== Headcase protein homolog (HECA) in Homo sapiens [Q9UBI9] ==

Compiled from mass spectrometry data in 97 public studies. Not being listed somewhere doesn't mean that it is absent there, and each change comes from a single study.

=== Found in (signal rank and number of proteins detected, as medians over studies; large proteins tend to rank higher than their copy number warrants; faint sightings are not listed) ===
- naive T cells | no. 2200 of 5400 (1 study)
- memory T cells | no. 2400 of 5500 (1 study)
- cardiac organoids | no. 2100 of 3900 (1 study)
- medulloblastoma | no. 3400 of 8200 (1 study)
- medulloblastoma tumor | no. 3400 of 8300 (1 study)
- CD4+CCR6+ T cells | no. 2700 of 5000 (1 study)
- neurons | no. 3000 of 5800 (1 study)
- prostate cancer organoids | no. 3400 of 7100 (1 study)
- brain | no. 3300 of 6300 (1 study)
- double-positive cells | no. 3200 of 5800 (1 study)
- blood neutrophils | no. 3000 of 5000 (1 study)
- HEK293T cells | no. 3800 of 8000 (6 studies, 2700 to 6500)
- skin tumor | no. 3500 of 6500 (1 study)
- Jurkat cells | no. 3600 of 7000 (2 studies, 1900 to 5400)
- articular chondrocytes | no. 3700 of 7200 (1 study)
- iPSC-derived neuronal cells | no. 3900 of 7600 (1 study)
- THP-1 macrophages | no. 3700 of 7100 (1 study)
- GAMG cells | no. 3600 of 6600 (1 study)
- D283 Med cells | no. 4500 of 9600 (1 study)
- iPSC-derived dopaminergic neurons | no. 4300 of 8800 (1 study)
- iPSC-derived macrophages | no. 4500 of 9100 (1 study)
- colorectal cancer organoids | no. 3800 of 6400 (1 study)
- cortical organoids | no. 3800 of 6100 (1 study)
- intestinal epithelial cell monolayers | no. 3600 of 5500 (1 study)
- HFFF-TERT fibroblasts (Homo sapiens with human cytomegalovirus) | no. 3700 of 5800 (1 study)
- telencephalic organoids | no. 3800 of 5900 (1 study)
- QBI-293 cells | no. 4100 of 7000 (1 study)
- HMy2.C1R cells | no. 4400 of 7700 (1 study)
- iPSC-derived microglia | no. 4100 of 6700 (2 studies, 3900 to 4300)
- breast | no. 4300 of 7300 (1 study)
- cerebral organoids | no. 4400 of 7800 (1 study)
- THP-1 macrophages (Homo sapiens with Vaccinia virus) | no. 4300 of 7200 (1 study)
- vertebra bone marrow | no. 3700 of 5400 (1 study)
- neural progenitor cells | no. 3900 of 5700 (1 study)
- AML cells | no. 4200 of 6600 (1 study)
- HFFF-TERT fibroblasts | no. 4400 of 7000 (1 study)
- OCI-Ly1 cells | no. 4600 of 7900 (1 study)
- CD34+ hematopoietic stem/progenitor cells | no. 4400 of 7000 (1 study)
- prefrontal cortex | no. 4900 of 8500 (1 study)
- MDA-MB-468 cells | no. 5500 of 11000 (1 study)
- NCI-H660 cells | no. 5200 of 9500 (1 study)
- Ramos cells | no. 4500 of 6800 (1 study)
- Merkel cell carcinoma xenograft tumor (Homo sapiens with Mus musculus) | no. 5600 of 11000 (1 study)
- MM.1S cells | no. 5000 of 8300 (1 study)
- HEK293 cells | no. 5200 of 8700 (9 studies, middle half 5000 to 5400)
- RC-K8 cells | no. 4900 of 7800 (1 study)
- organotypic epidermis | no. 4600 of 6700 (1 study)
- TEX cells | no. 4700 of 6800 (1 study)
- mesangial cells | no. 4800 of 6800 (1 study)
- white matter | no. 4800 of 6900 (1 study)
- LS180 cells | no. 6100 of 11000 (1 study)
- SEM cells | no. 5500 of 8100 (1 study)
- COR-L24 cells | no. 5700 of 8500 (1 study)
- lentoid bodies | no. 5700 of 8700 (1 study)
- IMR-90 cells | no. 5900 of 8800 (1 study)
- LP-1 cells | no. 5700 of 8100 (1 study)
- embryonic stem cells | no. 6100 of 9000 (1 study)
- 1321N1 cells | no. 7300 of 11000 (1 study)

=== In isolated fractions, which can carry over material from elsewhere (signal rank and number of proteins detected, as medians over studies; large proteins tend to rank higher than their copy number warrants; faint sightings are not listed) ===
- angular gyrus, sarkosyl-insoluble fraction | no. 1900 of 7500 (1 study)

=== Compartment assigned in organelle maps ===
- nucleus | NCI-H1568 cells, NCI-H1975 cells
- ribosome | Flp-In 293 cells, iNeurons
- nucleosol | HCC827 cells

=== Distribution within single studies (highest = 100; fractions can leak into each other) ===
- thyroid cancer cells 100, haematopoietic and lymphoid cancer cell lines 94, bone cancer cell lines 79, large intestine cancer cell lines 74, down to biliary tract cancer cell lines 36
- HCC1599 cells 100, HCC2157 cells 91, MDA-MB-468 cells 70, MDA-MB-453 cells 63, down to MDA-MB-231 cells 42
- NALL-1 cells 100, ALL-PO cells 98, COG-LL-394h cells 98, ALL-SIL cells 88, down to CCRF-SB cells 31
- Jurkat cells 100, GAMG cells 57, RKO cells 17, LNCaP cells 14, down to MCF7 cells 13

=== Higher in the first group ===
- gefitinib (48 h) vs untreated, both with BCL6 siRNA, in human A431 epidermoid carcinoma cells: 1.3x (n=3)
- day 43 vs day 0 of differentiation, in human cerebral organoids derived from stem cells: 1.9x (n=4)
- day 70 vs day 0 of differentiation, in human cerebral organoids derived from stem cells: 2.1x (n=4)
- day 120 vs day 0 of differentiation, in human cerebral organoids derived from stem cells: 2.3x (n=4)
- cortical organoids (IDMA medium) vs undifferentiated iPSCs, in 10-week cortical organoids differentiated from human induced pluripotent stem cells vs human induced pluripotent stem cells (UCLiOO017-A-1 line): quantified only in IDMA organoid (n=3)
- cortical organoids (BrainPhys medium) vs undifferentiated iPSCs, in 10-week cortical organoids differentiated from human induced pluripotent stem cells vs human induced pluripotent stem cells (UCLiOO017-A-1 line): quantified only in BrainPhys organoid (n=3)
- Torin vs DMSO, in cultured human cells (FamC set): 1.6x (n=4)
- MRPS27 knockout vs wild type, in human HEK293 cells: 1.5x (n=4)
- MRPS31 knockout vs wild type, in human HEK293 cells: 1.8x (n=4)
- PHD2 and GSTP1 double knockout vs control, in human HT29 colorectal cancer cells: 1.6x (n=3)
- serum starvation (0.01% FBS, 1 day) vs complete medium, in proliferative early-passage human IMR90 lung fibroblasts: 1.9x (n=3)
- day 7 of neuronal induction vs undifferentiated iPSCs, in human iPSC-derived cells carrying doxycycline-inducible NGN2, cultured feeder-free: quantified only in Day 7 neurons (n=3)
- day 14 of neuronal induction vs undifferentiated iPSCs, in human iPSC-derived cells carrying doxycycline-inducible NGN2, cultured feeder-free: quantified only in Day 14 neurons (n=3)
- day 60 vs day 5 of maturation, cTnC D65A mutant, in human iPSC-derived cardiomyocytes: 8.7x (n=3)
- day 17 of differentiation vs day 0, in human induced pluripotent stem cells differentiated into keratinocytes in culture: 3.1x (n=5)
- day 7 of neuronal differentiation vs undifferentiated iPSCs, in human KOLF2.1J iPSCs differentiated into neurons in culture: 9.8x (n=5)
- day 10 of neuronal differentiation vs undifferentiated iPSCs, in human KOLF2.1J iPSCs differentiated into neurons in culture: 15x (n=5)
- day 14 of neuronal differentiation vs undifferentiated iPSCs, in human KOLF2.1J iPSCs differentiated into neurons in culture: 18x (n=5)
- day 21 of neuronal differentiation vs undifferentiated iPSCs, in human KOLF2.1J iPSCs differentiated into neurons in culture: 16x (n=5)
- day 28 of neuronal differentiation vs undifferentiated iPSCs, in human KOLF2.1J iPSCs differentiated into neurons in culture: 8.8x (n=5)
- large cell neuroendocrine carcinoma vs adenocarcinoma, in early-stage non-small cell lung cancer tumours: 1.3x (n=10)
- dexamethasone plus spironolactone 10 µM vs solvent control, in human MM1.S multiple myeloma cells: 1.7x (n=4)
- compound T (48 h) vs DMSO, in human PC3 cells: 1.8x (n=3)
- day 3 vs day 0 of neuronal induction, 2D culture, in human ReNcell neural stem cells differentiated into neurons: 3.9x (n=2)
- day 8 vs day 0 of neuronal induction, 2D culture, in human ReNcell neural stem cells differentiated into neurons: 3.8x (n=2)
- hypoxia vs normoxia, both at pH 6.4, in human SW1222 colorectal cancer cells: 1.6x (n=3)
- acidic pH 6.4 vs pH 7.4, both in hypoxia, in human SW1222 colorectal cancer cells: 2.3x (n=3)
- PMA-differentiated M0 macrophages vs undifferentiated THP-1 monocytes, in PMA-differentiated human THP-1 macrophages vs human THP-1 cells: 2x (n=3)

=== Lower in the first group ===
- EBV infection (2 days) vs uninfected, in primary B cells isolated from human peripheral blood and cultured: 2x (n=3)
- EBV infection (4 days) vs uninfected, in primary B cells isolated from human peripheral blood and cultured: 3x (n=3)
- EBV infection (7 days) vs uninfected, in primary B cells isolated from human peripheral blood and cultured: 3.3x (n=3)
- EBV infection (14 days) vs uninfected, in primary B cells isolated from human peripheral blood and cultured: 4.3x (n=3)
- EBV infection (28 days) vs uninfected, in primary B cells isolated from human peripheral blood and cultured: 5.4x (n=3)
- L444P GCase overexpression vs empty vector, in human Flp-In T-REx HEK293 cells inducibly expressing V5-FLAG-tagged GCase or empty vector: 1.4x (n=2)
- HBO1 overexpression vs empty vector, in human HEK293T cells: quantified only in vector control (n=3)
- elesclomol with CuCl2 vs vehicle (DMSO), in human HT-1080 fibrosarcoma cells: 1.8x (n=3)
- iPSC 201B7 vs parental dermal fibroblasts, in human induced pluripotent stem cells 201B7 vs human dermal fibroblasts HDF1388 in culture: 2.9x (n=3)
- LNCaP prostate cancer cells vs benign RWPE-1 cells, both in MEM, in human LNCaP prostate cancer cells vs human RWPE-1 benign prostate epithelial cells: quantified only in RWPE-1 MEM (n=3)
- E14 (1 µM, 18 h) vs DMSO, in human MM.1S multiple myeloma cells: 1.5x (n=4)
- KSFM vs MEM culture medium in RWPE-1 cells, in human RWPE-1 benign prostate epithelial cells: 1.7x (n=3)
- differentiation for 10 days vs undifferentiated, wild type, in human SH-SY5Y neuroblastoma cells: 1.8x (n=3)
- MVA infection (12 h) vs mock-infected (12 h), in PMA-differentiated human THP-1 macrophages: 1.7x (n=2)
- MVA infection with cytosine arabinoside (12 h) vs mock-infected (12 h), in PMA-differentiated human THP-1 macrophages: 1.7x (n=2)
- temozolomide for 21 days vs untreated, in human U251 glioblastoma cells under continuous temozolomide treatment: 2.2x (n=5)

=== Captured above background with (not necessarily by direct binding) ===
- RNA4.9 sense probe vs antisense probe, in lncRNA RAP-MS pull-downs from human foreskin fibroblasts lytically infected with HCMV Toledo: quantified only in RNA4.9 sense (n=2)

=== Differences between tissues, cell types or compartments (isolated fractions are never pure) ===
- nucleus vs cytosol, resting cells, in Homo sapiens CD4+ T cells: 1.9x lower (n=3)
- membrane/organelle fraction vs cytosol, resting cells, in Homo sapiens CD4+ T cells: 1.7x lower (n=3)
- hSYN1::dTomato+ neurons vs SOX2::EGFP+ progenitors at day 40, in Homo sapiens: 1.7x higher (n=3)
- hSYN1::dTomato+ neurons vs SOX2::EGFP+ progenitors at day 60, in Homo sapiens: 1.3x higher (n=3)
- hSYN1::dTomato+ neurons vs SOX2::EGFP+ progenitors at day 120, in Homo sapiens: 1.3x higher (n=3)

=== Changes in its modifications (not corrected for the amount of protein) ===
- S244 and/or S250 phosphorylation (Q9UBI9): 14H SGK inhibitor vs DMSO, both with IGF1, in human HEK293 cells: 1.9x higher (n=3)
- S268 phosphorylation (Q9UBI9): 10% serum (10 min) vs untreated, in human DLD-1 cells: 3.1x lower (n=4)
- S268 phosphorylation (Q9UBI9): 10% serum (10 min) vs untreated, in human HaCaT cells: 10x lower (n=4)
- T275 phosphorylation (Q9UBI9): 10% serum (10 min) vs untreated, in human cardiac myocytes (HCM) in culture: 34x higher (n=4)